**Tmsb4x Thymosin beta-4 in Mus musculus (entries 1 to 180 of 361)**

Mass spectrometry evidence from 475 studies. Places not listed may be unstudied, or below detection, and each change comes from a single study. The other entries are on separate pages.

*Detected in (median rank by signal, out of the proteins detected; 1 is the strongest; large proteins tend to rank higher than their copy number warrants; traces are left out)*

liver-recruited macrophages: no. 8 of 4600 (1 study)
pancreatic cancer cells: no. 10 of 7100 (1 study)
blood basophils: no. 9 of 3700 (1 study)
liver sinusoidal endothelial cells: no. 20 of 6500 (1 study)
cultured microglia: no. 21 of 7000 (1 study)
RIL-175 cells: no. 18 of 1900 (1 study)
somatosensory cortex: no. 7 of 250 (1 study)
spleen T cells: no. 26 of 3300 (1 study)
small cell lung cancer cells: no. 36 of 5700 (1 study)
cortical GFP-negative cells: no. 33 of 3900 (2 studies, 32 to 34)
embryonic cerebral cortex: no. 44 of 6200 (2 studies, 8 to 80)
CD4+ T cells: no. 45 of 6100 (5 studies, 15 to 1600)
kidney abscess (Mus musculus with Staphylococcus aureus): no. 30 of 2100 (1 study)
microglia: no. 60 of 6100 (8 studies, middle half 27 to 1900)
immortalized bone marrow-derived macrophages: no. 52 of 3900 (4 studies, 33 to 2200)
Hoxb8-derived neutrophils: no. 52 of 3900 (1 study)
splenic CD4+ T cells: no. 35 of 1700 (1 study)
MutuDC cells: no. 69 of 6400 (1 study)
peritoneal macrophages: no. 72 of 6800 (1 study)
aorta: no. 58 of 4000 (4 studies, 44 to 560)
T cells: no. 61 of 4300 (2 studies, 48 to 74)
splenic red pulp macrophages: no. 82 of 6400 (1 study)
small intestine: no. 82 of 5200 (1 study)
spinal cord stem cell cultures: no. 110 of 7700 (1 study)
cytotoxic T cells: no. 110 of 6600 (5 studies, 34 to 220)
orthotopic ovarian tumor: no. 42 of 930 (1 study)
B cells: no. 110 of 6000 (1 study)
GT1-7 cells: no. 85 of 3700 (1 study)
iKras PDAC cells: no. 100 of 5100 (1 study)
bone marrow-derived macrophages (Mus musculus with Mycobacterium avium): no. 65 of 2100 (1 study)
abscess interface (Mus musculus with Staphylococcus aureus): no. 73 of 2200 (1 study)
myeloid-derived suppressor cells: no. 29 of 340 (1 study)
skin fibroblasts: no. 130 of 5400 (1 study)
blood progenitor cells: no. 160 of 8300 (1 study)
spinal cord macrophages: no. 170 of 8400 (1 study)
AML cells: no. 150 of 5600 (1 study)
preosteoclasts: no. 150 of 5600 (1 study)
lens: no. 110 of 3200 (1 study)
Hoxb8 progenitor cells: no. 140 of 4800 (1 study)
brain endothelial cells: no. 140 of 4300 (3 studies, 110 to 270)
activated splenocytes: no. 150 of 5000 (1 study)
monocytic MDSCs: no. 90 of 1900 (1 study)
cecum: no. 150 of 4200 (1 study)
sublingual gland: no. 150 of 3900 (1 study)
bone marrow: no. 130 of 2600 (5 studies, 14 to 280)
large intestine: no. 220 of 7300 (1 study)
lung: no. 190 of 5000 (17 studies, middle half 79 to 960)
AML12 cells: no. 160 of 3700 (1 study)
colonic mucus: no. 110 of 1500 (1 study)
astrocytes: no. 250 of 6800 (2 studies, 190 to 300)
tear fluid: no. 110 of 1300 (2 studies, 43 to 170)
cortex: no. 200 of 4200 (3 studies, 12 to 3300)
gonadal adipose tissue: no. 240 of 6400 (1 study)
Ba/F3 cells: no. 240 of 5700 (1 study)
oral lavage: no. 45 of 200 (1 study)
BV-2 cells: no. 270 of 7100 (2 studies, 7 to 540)
bone marrow monocytes: no. 220 of 4100 (1 study)
preMegE bone marrow progenitors: no. 220 of 4200 (1 study)
NCU10K cells: no. 220 of 3600 (1 study)
bone marrow-derived dendritic cells: no. 200 of 2900 (2 studies, 100 to 300)
bone marrow inflammatory monocytes: no. 320 of 6700 (1 study)
kidney cortex: no. 170 of 1800 (1 study)
cardiac endothelial cells: no. 190 of 2100 (1 study)
saliva: no. 210 of 2700 (1 study)
bone marrow myeloid cells: no. 70 of 300 (1 study)
spleen: no. 340 of 6300 (12 studies, middle half 110 to 1400)
right atrium: no. 320 of 5500 (1 study)
bone marrow-derived macrophages: no. 290 of 4300 (10 studies, middle half 72 to 830)
forebrain: no. 320 of 4700 (2 studies, 150 to 500)
lineage-negative bone marrow cells: no. 300 of 4000 (1 study)
primary myoblasts: no. 360 of 5000 (2 studies, 110 to 620)
cerebrospinal fluid: no. 230 of 1800 (5 studies, 100 to 390)
intestine: no. 470 of 7600 (3 studies, 220 to 4200)
hippocampus: no. 370 of 4200 (27 studies, middle half 110 to 1000)
bone marrow-derived dendritic cells (Mus musculus with Murine coronavirus): no. 300 of 2600 (1 study)
lung neutrophils: no. 380 of 4000 (2 studies, 8 to 740)
left atrium: no. 460 of 5500 (1 study)
hypothalamus: no. 440 of 5000 (6 studies, 2 to 610)
brain interstitial fluid: no. 140 of 510 (1 study)
bronchoalveolar lavage fluid: no. 210 of 1100 (3 studies, 120 to 710)
lung adenocarcinoma cells: no. 490 of 5500 (1 study)
synovial fluid cells: no. 370 of 3100 (1 study)
preCFU-E bone marrow progenitors: no. 440 of 4400 (1 study)
Th17 cells: no. 450 of 4600 (2 studies, 210 to 690)
striatum: no. 460 of 4700 (9 studies, middle half 200 to 1700)
Paneth cells: no. 450 of 4600 (1 study)
bEnd.3 cells: no. 540 of 5300 (2 studies, 200 to 890)
efferent mesenteric lymph: no. 140 of 350 (1 study)
KPK cells: no. 460 of 3700 (1 study)
alveolar macrophages: no. 490 of 4000 (1 study)
Paneth cells (Mus musculus with Salmonella enterica): no. 520 of 4600 (1 study)
CD8+ T cells: no. 610 of 6200 (12 studies, middle half 110 to 1500)
posterior presomitic mesoderm: no. 670 of 7400 (1 study)
intestinal dendritic cells: no. 190 of 580 (1 study)
stomach: no. 690 of 7700 (3 studies, 250 to 1100)
cochlea: no. 280 of 1300 (1 study)
marginal zone B cells: no. 560 of 4900 (1 study)
glomerulus: no. 630 of 6200 (4 studies, 300 to 1100)
splenic marginal zone B cells: no. 570 of 4900 (1 study)
naive CD4+ T cells: no. 390 of 2300 (2 studies, 28 to 750)
cortical cultures (Mus musculus with Human alphaherpesvirus 1): no. 540 of 4100 (1 study)
blood myeloid cells: no. 670 of 6000 (1 study)
right ventricle: no. 520 of 3600 (2 studies, 240 to 790)
cerebellum: no. 640 of 5500 (7 studies, 28 to 1600)
Hoxb8-FL cells: no. 450 of 2600 (1 study)
Purkinje cells: no. 460 of 2600 (1 study)
embryonic fibroblasts: no. 740 of 6700 (11 studies, middle half 520 to 2200)
natural killer cells: no. 610 of 4600 (2 studies, 470 to 750)
intestinal organoids: no. 620 of 4600 (1 study)
hippocampal neurons: no. 840 of 8000 (1 study)
ileum: no. 590 of 3800 (2 studies, 32 to 1200)
somites: no. 860 of 7500 (1 study)
pericytes: no. 710 of 5000 (1 study)
LSK hematopoietic stem and progenitor cells: no. 390 of 1500 (1 study)
blood plasma: no. 220 of 460 (4 studies, 65 to 660)
spinal cord: no. 590 of 3400 (4 studies, 38 to 2600)
brain: no. 760 of 5600 (32 studies, middle half 250 to 2600)
J774A.1 cells: no. 780 of 5900 (1 study)
pancreatic islets: no. 520 of 2600 (5 studies, 15 to 1600)
anterior presomitic mesoderm: no. 890 of 7500 (1 study)
subcutaneous white adipose tissue: no. 800 of 5900 (2 studies, 240 to 1400)
dorsal root ganglion: no. 990 of 8800 (2 studies, 930 to 1100)
jejunum: no. 890 of 6700 (2 studies, 730 to 1000)
corpus callosum: no. 770 of 5100 (2 studies, 240 to 1300)
cortico-hippocampal neurons: no. 670 of 3800 (1 study)
cardiomyocytes: no. 810 of 5500 (1 study)
cortical cultures: no. 710 of 4200 (1 study)
pluripotent stem cells: no. 940 of 7000 (1 study)
left ventricle: no. 670 of 3500 (2 studies, 320 to 1000)
kidney: no. 890 of 5900 (11 studies, middle half 500 to 1400)
tenocytes: no. 910 of 6200 (1 study)
thoracic aorta: no. 790 of 4400 (2 studies, 160 to 1400)
prostate: no. 660 of 3100 (2 studies, 550 to 780)
nucleus accumbens: no. 490 of 1700 (2 studies, 430 to 550)
liver: no. 840 of 4800 (35 studies, middle half 540 to 1600)
C2C12 myotubes: no. 900 of 5400 (2 studies, 130 to 1700)
forepaw: no. 520 of 1800 (1 study)
heart: no. 730 of 3500 (20 studies, middle half 430 to 1400)
colon: no. 610 of 2500 (5 studies, 250 to 5400)
femur: no. 780 of 3700 (2 studies, 120 to 1400)
submandibular gland: no. 800 of 3900 (1 study)
spermatogonia: no. 1200 of 7300 (1 study)
naive CD8+ T cells: no. 960 of 4700 (2 studies, 210 to 1700)
osteoclasts: no. 820 of 3400 (1 study)
cerebral cortex: no. 1100 of 5800 (10 studies, middle half 380 to 1400)
skeletal muscle: no. 870 of 3700 (6 studies, 420 to 2000)
primary neurons: no. 440 of 900 (1 study)
macrophages: no. 1100 of 5500 (2 studies, 12 to 2100)
retina: no. 980 of 4400 (7 studies, 330 to 2800)
flexor digitorum brevis muscle: no. 610 of 1700 (1 study)
RAW264.7 cells: no. 1100 of 5300 (3 studies, 590 to 2200)
ventral tegmental area: no. 870 of 3200 (1 study)
spleen B cells: no. 1200 of 5900 (2 studies, 78 to 2300)
ascites: no. 600 of 1500 (2 studies, 420 to 770)
soleus muscle: no. 800 of 2500 (4 studies, 580 to 1800)
quadriceps muscle: no. 1000 of 4200 (2 studies, 830 to 1200)
activated B cells: no. 1500 of 7800 (2 studies, 1100 to 1900)
colon crypt stem cells: no. 670 of 1600 (1 study)
pancreas: no. 1100 of 4200 (2 studies, 100 to 2100)
gonadal white adipocytes: no. 1500 of 7600 (1 study)
muscle: no. 1000 of 3500 (1 study)
kidney medullary cells: no. 1100 of 4200 (1 study)
lung tumor-derived cells: no. 750 of 1800 (1 study)
IMG microglial cells: no. 1600 of 7700 (2 studies, 400 to 2800)
MEF cells: no. 1300 of 5100 (1 study)
spinal cord neural stem cells: no. 1300 of 5400 (1 study)
intestinal epithelial cells: no. 1600 of 7300 (1 study)
fibroblasts: no. 1700 of 7900 (1 study)
colon absorptive progenitor cells: no. 760 of 1600 (1 study)
neuroblastoma tumor: no. 1700 of 8200 (2 studies, 1300 to 2200)
small intestine epithelium: no. 1200 of 4200 (2 studies, 1100 to 1300)
thymus: no. 1500 of 5700 (2 studies, 1300 to 1700)
cortical neurons (Mus musculus with West Nile virus): no. 1400 of 4800 (1 study)
NIH-3T3 cells: no. 1400 of 4900 (7 studies, 47 to 3500)
alveolar type 2 cells: no. 1200 of 3700 (1 study)
immortalized macrophages: no. 1500 of 4900 (1 study)
diaphragm: no. 1600 of 6100 (1 study)
KP-1 cells: no. 1300 of 3600 (1 study)
sciatic nerve: no. 1800 of 6700 (4 studies, 1000 to 2000)
extensor digitorum longus muscle: no. 890 of 1600 (1 study)